## Drosophila melanogaster CG42672 Ankyrin repeat-rich membrane spanning, isoform L

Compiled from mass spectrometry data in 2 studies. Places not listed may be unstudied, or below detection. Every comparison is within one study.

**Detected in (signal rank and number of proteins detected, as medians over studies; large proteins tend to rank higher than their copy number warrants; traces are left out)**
• S2R+ cells: no. 2100 of 4200 (1 study)
• head: no. 3200 of 5300 (1 study)

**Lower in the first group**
• Fl(2)d knockdown vs lacZ control knockdown [Drosophila S2R+ cells]: 1.9-fold (n=4)